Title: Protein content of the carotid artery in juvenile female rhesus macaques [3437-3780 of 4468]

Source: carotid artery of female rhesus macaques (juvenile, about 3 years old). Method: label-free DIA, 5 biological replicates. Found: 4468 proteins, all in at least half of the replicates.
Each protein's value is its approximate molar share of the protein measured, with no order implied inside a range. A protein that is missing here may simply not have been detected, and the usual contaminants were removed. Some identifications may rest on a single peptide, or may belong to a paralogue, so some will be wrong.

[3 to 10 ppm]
• A0A1D5Q0A6
• A0A1D5Q2D7
• A0A1D5Q2H6
• A0A1D5Q2L9
• A0A1D5Q539
• A0A1D5Q6T1
• A0A1D5Q8Z2
• A0A1D5Q911
• A0A1D5Q938
• A0A1D5Q9A1
• A0A1D5QA12
• A0A1D5QFZ0
• A0A1D5QGY4
• A0A1D5QIY5
• A0A1D5QKE3
• A0A1D5QMS5
• A0A1D5QMW6
• A0A1D5QN08
• A0A1D5QU77
• A0A1D5QVC7
• A0A1D5QWG2
• A0A1D5QX22
• A0A1D5QY08
• A0A1D5QZS0
• A0A1D5R2V6
• A0A1D5R5C9
• A0A1D5R6M4
• A0A1D5R7H0
• A0A1D5R7T5
• A0A1D5R9A7
• A0A1D5RAI8
• A0A1D5RCT4
• A0A1D5RD80
• A0A1D5RD96
• A0A1D5RDT9
• A0A1D5RE67
• A0A1D5RI85
• A0A1D5RJ32
• A0A1D5RJI9
• A0A1D5RL41
• A0A2Z4BXJ8 – Tumor necrosis factor receptor superfamily member 5
• A0N065 – Coagulation factor X
• ABCB7 – Iron-sulfur clusters transporter ABCB7, mitochondrial
• ACAD11 – Acyl-CoA dehydrogenase family member 11
• ACE – Angiotensin-converting enzyme
• ACOT11 – Acyl-CoA thioesterase 11
• ACP6 – Lysophosphatidic acid phosphatase type 6
• ACSS2 – Acetyl-coenzyme A synthetase, cytoplasmic
• ADHFE1 – Hydroxyacid-oxoacid transhydrogenase, mitochondrial
• ADIH – Adiponectin H
• ADPRH – ADP-ribosylhydrolase ARH1
• AGTRAP – Angiotensin II receptor associated protein
• ALG5 – Dolichyl-phosphate beta-glucosyltransferase
• ANKDD1A – Ankyrin repeat and death domain containing 1A
• ANTXR2 – Anthrax toxin receptor
• ARB2A – ARB2 cotranscriptional regulator A
• ARFGAP2 – ADP-ribosylation factor GTPase-activating protein 2
• ARMC8 – Armadillo repeat-containing protein 8
• ARSB – Arylsulfatase B
• ASPSCR1 – Tether containing UBX domain for GLUT4
• ATP6V1C1 – V-type proton ATPase subunit C
• ATPAF2 – ATP synthase mitochondrial F1 complex assembly factor 2
• ATXN10 – Ataxin-10
• ATXN3 – ubiquitinyl hydrolase 1
• BCL2L13 – BCL2 like 13
• BOLA2 – BolA-like protein 2
• BPNT2 – Golgi-resident adenosine 3',5'-bisphosphate 3'-phosphatase
• C9orf86 – Rab-like protein 6
• CAMK1 – calcium/calmodulin-dependent protein kinase
• CAMK1D – calcium/calmodulin-dependent protein kinase
• CAMKK2 – calcium/calmodulin-dependent protein kinase
• CASKIN2 – CASK interacting protein 2
• CCDC80 – Coiled-coil domain-containing protein 80
• CD2BP2 – CD2 cytoplasmic tail binding protein 2
• CDKN2C – Cyclin-dependent kinase 4 inhibitor C
• CHCHD7 – Coiled-coil-helix-coiled-coil-helix domain-containing protein 7
• CHL1 – Neural cell adhesion molecule L1-like protein
• CLIP2 – CAP-Gly domain containing linker protein 2
• CMTM5 – CKLF like MARVEL transmembrane domain containing 5
• COL8A1 – Collagen type VIII alpha 1 chain
• COPS3 – COP9 signalosome complex subunit 3
• CRYZL1 – Quinone oxidoreductase-like protein 1
• CTSC – Dipeptidyl peptidase 1
• CUL4A – Cullin-4A
• DCAKD – Dephospho-CoA kinase domain-containing protein
• DGKA – Diacylglycerol kinase
• DHRS7B – Dehydrogenase/reductase SDR family member 7B
• DHX36 – ATP-dependent DNA/RNA helicase DHX36
• DIP2A – Disco interacting A
• DNAJB6 – DnaJ heat shock protein family (Hsp40) member B6
• DNAJC13 – DnaJ heat shock protein family (Hsp40) member C13
• DNAJC19 – Mitochondrial import inner membrane translocase subunit TIM14
• DOCK1 – Dedicator of cytokinesis 1
• DOCK7 – Dedicator of cytokinesis 7
• DPP9 – dipeptidyl-peptidase IV
• DPY19L1 – Dpy-19 like C-mannosyltransferase 1
• DST – Dystonin
• DTYMK – Thymidylate kinase
• DUT – Deoxyuridine 5'-triphosphate nucleotidohydrolase
• EEF1AKMT1 – EEF1A lysine methyltransferase 1
• EFL1 – Elongation factor like GTPase 1
• EGK_01204 – Uncharacterized protein
• EGK_03076 – Xaa-Pro aminopeptidase 3
• EGK_03188 – Selenoprotein O
• EGK_03475 – K-ras oncogene-associated protein
• EGK_04022 – Selenocysteine-specific elongation factor
• EGK_05436 – Exocyst complex component
• EGK_05469 – Mannosyl-oligosaccharide glucosidase
• EGK_05656 – Sulfotransferase
• EGK_05987 – U4/U6.U5 tri-snRNP-associated 110 kDa protein
• EGK_07170 – F-box domain-containing protein
• EGK_08755 – Cytochrome c oxidase assembly factor 3
• EGK_09583 – Colon cancer-associated protein Mic1
• EGK_11301 – N-alpha-acetyltransferase 50
• EGK_12791 – Carboxylic ester hydrolase
• EGK_14810 – Ankyrin repeat and SAM domain-containing protein 1A
• EGK_17365 – Carbohydrate sulfotransferase
• EGK_17428 – Creatine kinase U-type, mitochondrial
• EGK_17680 – Secretory carrier-associated membrane protein
• EGK_17836 – CREB-regulated transcription coactivator 3
• EGK_18505 – Serpin domain-containing protein
• EGK_18995 – Armadillo repeat-containing protein 1
• EGK_19207 – NudC domain-containing protein 1
• EGK_19449 – Enoyl-CoA hydratase domain-containing protein 3, mitochondrial
• EGK_20722 – Ku domain-containing protein
• EGK_21338 – Ig-like domain-containing protein
• EHBP1L1 – EH domain-binding protein 1-like protein 1
• ELAC2 – Zinc phosphodiesterase ELAC protein 2
• ELMOD2 – ELMO domain containing 2
• ELP1 – Elongator complex protein 1
• ERBIN – Erbb2 interacting protein
• ERLEC1 – Endoplasmic reticulum lectin
• EXOC1 – Exocyst complex component 1
• EXOC8 – Exocyst complex component 8
• F1D888 – Anti-quaternary epitope monoclonal antibody light chain
• F6QCX2
• F6QES9
• F6SMR4
• F6U8Z4
• F6W502
• F6WLR7
• F6WRZ0
• F6WWG3
• F6XD71
• F6YTN9
• F7AS16
• F7BLN5
• F7CZ30
• F7D7T3
• F7FKQ9
• F7FQQ0
• F7GK25
• F7GVF3
• F7GZ45
• F7H9G5
• F7HGX9
• F7HRB8
• FADD – FAS-associated death domain protein
• FAM234A – Protein FAM234A
• FARP1 – FERM, ARHGEF and pleckstrin domain-containing protein 1
• FBXO7 – F-box only protein 7
• FLAD1 – FAD synthase
• FMO3 – Flavin-containing monooxygenase
• FNDC3A – Fibronectin type-III domain-containing protein 3A
• FRY – FRY microtubule binding protein
• G7N927
• GBA1 – Glucosylceramidase
• GBF1 – Golgi-specific brefeldin A-resistance guanine nucleotide exchange factor 1
• GFM1 – Elongation factor G, mitochondrial
• GFRA1 – GDNF family receptor alpha-1
• GON7 – GON7 subunit of KEOPS complex
• GRK2 – G protein-coupled receptor kinase
• GRSF1 – G-rich sequence factor 1
• HSBP1 – Heat shock factor-binding protein 1
• HTT – Huntingtin
• IKBKB – Inhibitor of nuclear factor kappa B kinase subunit beta
• IL1RAP – Interleukin-1 receptor accessory protein
• INPP5A – inositol-polyphosphate 5-phosphatase
• JAM2 – Junctional adhesion molecule B
• KALRN – Kalirin
• KIAA0754 – Uncharacterized protein KIAA0754
• KIF2A – Kinesin-like protein
• KLC4 – Kinesin light chain
• KTI12 – Protein KTI12 homolog
• LBR – Delta(14)-sterol reductase LBR
• LOC719082 – FAM21/CAPZIP domain-containing protein
• LRPAP1 – LDL receptor related protein associated protein 1
• LUC7L3 – Luc7-like protein
• Mamu-DPB1 – MHC class II antigen
• MAP2K2 – Dual specificity mitogen-activated protein kinase kinase 2
• MAPKAPK2 – non-specific serine/threonine protein kinase
• MARCHF5 – E3 ubiquitin-protein ligase MARCHF5
• MARK2 – Serine/threonine-protein kinase MARK2
• MFAP1 – Microfibril associated protein 1
• MMP14 – Matrix metalloproteinase-14
• MMS19 – MMS19 nucleotide excision repair protein
• MPZL1 – Myelin protein zero like 1
• MRAS – Muscle RAS onco homolog
• MRE11 – Double-strand break repair protein
• MRPL13 – Large ribosomal subunit protein uL13m
• MRPL17 – Large ribosomal subunit protein bL17m
• MRPL37 – Large ribosomal subunit protein mL37
• MRPS24 – Upregulator of cell proliferation
• MRPS35 – 28S ribosomal protein S35, mitochondrial isoform 1
• MTMR2 – Phosphatidylinositol-3,5-bisphosphate 3-phosphatase MTMR2
• MTMR9 – Myotubularin-related protein 9
• MTX3 – Metaxin
• MYD88 – Myeloid differentiation primary response protein MyD88
• MYO1B – Unconventional myosin-Ib
• MYO9B – Myosin-IXb isoform 1
• NAGLU – Alpha-N-acetylglucosaminidase
• NCDN – Neurochondrin
• NDUFAF3 – NADH dehydrogenase [ubiquinone] 1 alpha subcomplex assembly factor 3
• NEMF – Ribosome quality control complex subunit NEMF
• NHP2 – H/ACA ribonucleoprotein complex subunit 2
• NQO2 – Ribosyldihydronicotinamide dehydrogenase [quinone]
• NRDC – Nardilysin convertase
• NRP1 – Neuropilin
• NUDT4 – diphosphoinositol-polyphosphate diphosphatase
• NUP62 – Nuclear pore glycoprotein p62
• NUP98 – Nuclear pore complex protein Nup98-Nup96
• OSBPL9 – Oxysterol-binding protein
• OXR1 – Oxidation resistance protein 1
• PAAF1 – Proteasomal ATPase-associated factor 1
• PAK1 – non-specific serine/threonine protein kinase
• PCID2 – PCI domain-containing protein 2
• PCM1 – Pericentriolar material 1
• PDE3A – Phosphodiesterase
• PDK2 – Protein-serine/threonine kinase
• PGGT1B – Geranylgeranyl transferase type-1 subunit beta
• PHAF1 – Phagosome assembly factor 1
• PHLDA3 – Pleckstrin homology-like domain family A member 3
• PHLDB2 – Pleckstrin homology like domain family B member 2
• PIK3R1 – Phosphatidylinositol 3-kinase regulatory subunit alpha
• PLCB4 – 1-phosphatidylinositol 4,5-bisphosphate phosphodiesterase
• PLCL1 – Phosphoinositide phospholipase C
• PLPP1 – Phospholipid phosphatase 1
• PLXNA1 – Plexin-A1
• PNPT1 – Polyribonucleotide nucleotidyltransferase 1, mitochondrial
• POGLUT1 – Protein O-glucosyltransferase 1
• POPDC2 – Popeye domain containing 2
• PPM1G – protein-serine/threonine phosphatase
• PPP1R9B – Protein phosphatase 1 regulatory subunit 9B
• PRC1 – Vacuolar protein sorting-associated protein 33B
• PROC – Vitamin K-dependent protein C
• PROZ – Vitamin K-dependent protein Z
• PRPF4 – U4/U6 small nuclear ribonucleoprotein Prp4
• PRPF40A – Pre-mRNA-processing factor 40 homolog A
• PRRC2C – Proline rich coiled-coil 2C
• PSMB8 – Proteasome subunit beta
• PTGS1 – Prostaglandin G/H synthase 1
• PTPRM – protein-tyrosine-phosphatase
• RAB12 – Ras-related protein Rab-12
• RABGAP1 – Rab GTPase-activating protein 1
• RAD21 – RAD21 cohesin complex component
• RANGAP1 – Ran GTPase-activating protein 1
• RBMS1 – RNA binding motif single stranded interacting protein 1
• RING1 – E3 ubiquitin-protein ligase RING1
• RNMTL1 – RNA methyltransferase-like protein 1
• RRP9 – U3 small nucleolar RNA-interacting protein 2
• RSL1D1 – Ribosomal L1 domain-containing protein 1
• RTN1 – Reticulon
• RUFY1 – RUN and FYVE domain-containing protein 1
• S100A8 – Protein S100
• SBF1 – SET binding factor 1
• SBF2 – SET binding factor 2
• SCYL1 – N-terminal kinase-like protein
• SEH1L – Nucleoporin SEH1
• SERINC1 – Serine incorporator 1
• SGSM2 – Small G protein signaling modulator 2
• SH3KBP1 – SH3 domain containing kinase binding protein 1
• SHOC2 – Leucine-rich repeat protein SHOC-2
• SIN3A – Paired amphipathic helix protein Sin3a
• SKIC3 – Superkiller complex protein 3
• SKIC8 – Superkiller complex protein 8
• SLC11A1 – protein-serine/threonine phosphatase
• SLC26A2 – Sulfate transporter
• SLC2A4 – Solute carrier family 2, facilitated glucose transporter member 4
• SLFN5 – Schlafen family member 5
• SMARCA5 – SWI/SNF related, matrix associated, actin dependent regulator of chromatin, subfamily a, member 5
• SMARCC2 – SWI/SNF related, matrix associated, actin dependent regulator of chromatin subfamily c member 2
• SNAP29 – Synaptosomal-associated protein 29
• SNAP91 – Clathrin coat assembly protein AP180
• SNX4 – Sorting nexin-4
• SQSTM1 – Sequestosome-1
• Srpx2 – Sushi repeat-containing protein SRPX2
• SRRM1 – Serine and arginine repetitive matrix 1
• STAM2 – Signal transducing adaptor molecule 2
• STK3 – Serine/threonine-protein kinase 3
• STK38 – non-specific serine/threonine protein kinase
• STRN4 – Striatin-4
• SYDE1 – Rho GTPase-activating protein SYDE1
• SYN1 – Synapsin-1
• SYTL2 – Synaptotagmin-like protein 2
• TANC1 – Protein TANC1 isoform 1
• TBC1D1 – TBC1 domain family member 1
• TBL1X – Transducin beta like 1 X-linked
• TCERG1 – Transcription elongation regulator 1
• TCN2 – Transcobalamin-2
• TG – Thyroglobulin
• THNSL2 – Threonine synthase-like 2
• THSD4 – Thrombospondin type-1 domain-containing protein 4
• TIA1 – TIA1 cytotoxic granule associated RNA binding protein
• TM9SF4 – Transmembrane 9 superfamily member
• TRIP10 – Thyroid hormone receptor interactor 10
• TRPM7 – Signal peptide peptidase-like 2A
• TSC22D1 – TSC22 domain family protein 1
• TTC9C – Tetratricopeptide repeat protein 9C
• U2SURP – U2 snRNP-associated SURP motif-containing protein
• USP47 – Ubiquitin carboxyl-terminal hydrolase 47
• VAC14 – Protein VAC14 homolog
• VCPIP1 – ubiquitinyl hydrolase 1
• VPS37C – VPS37C subunit of ESCRT-I
• VPS51 – Vacuolar protein sorting-associated protein 51 homolog
• VPS52 – Vacuolar protein sorting-associated protein 52 homolog
• VPS53 – Vacuolar protein sorting-associated protein 53 homolog
• WBP2 – WW domain binding protein 2
• WDR5 – WD repeat domain 5
• WNK1 – non-specific serine/threonine protein kinase
• XPOT – Exportin-T
• YIPF3 – Protein YIPF3
• ZFP36L2 – mRNA decay activator protein ZFP36
• ZMPSTE24 – CAAX prenyl protease

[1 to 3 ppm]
• ABRAXAS2 – Abraxas 2, BRISC complex subunit
• AGFG2 – ArfGAP with FG repeats 2
• CHID1 – Chitinase domain-containing protein 1
• DNAJC11 – DnaJ heat shock protein family (Hsp40) member C11
• EGK_01336 – Guanylate cyclase
• EGK_11346 – Golgin B1
• EGK_16133 – ATP-binding cassette sub-family E member 1
• EMC3 – ER membrane protein complex subunit 3
• F6R8Q0
• F7H0J5
• GCHFR – GTP cyclohydrolase 1 feedback regulatory protein
• HSPBP1 – Hsp70-binding protein 1
• IGFBP4 – Insulin-like growth factor-binding protein 4
• MCUR1 – Mitochondrial calcium uniporter regulator 1
• NT5DC3 – 5'-nucleotidase domain containing 3
• PDS5B – PDS5 cohesin associated factor B
• PPP2R5B – Serine/threonine-protein phosphatase 2A 56 kDa regulatory subunit
• QNG1 – Queuosine 5'-phosphate N-glycosylase/hydrolase
• SDR39U1 – Epimerase family protein SDR39U1
• SMARCE1 – SWI/SNF-related matrix-associated actin-dependent regulator of chromatin subfamily E member 1
• SRPRA – Signal recognition particle receptor subunit alpha